Title: Oryza sativa Os03g0854400 protein (Os03g0854400) [A0A0P0W5Q6]

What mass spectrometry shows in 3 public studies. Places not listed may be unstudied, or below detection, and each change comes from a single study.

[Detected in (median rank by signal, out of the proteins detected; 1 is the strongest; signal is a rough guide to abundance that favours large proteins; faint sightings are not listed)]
seed  rank 1800 of 6000 (1 study)
seedling  rank 2200 of 4200 (1 study)
leaf  rank 3400 of 7500 (1 study)

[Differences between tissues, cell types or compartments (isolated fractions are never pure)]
seed vs leaf, in Oryza sativa: quantified only in seed (n=3)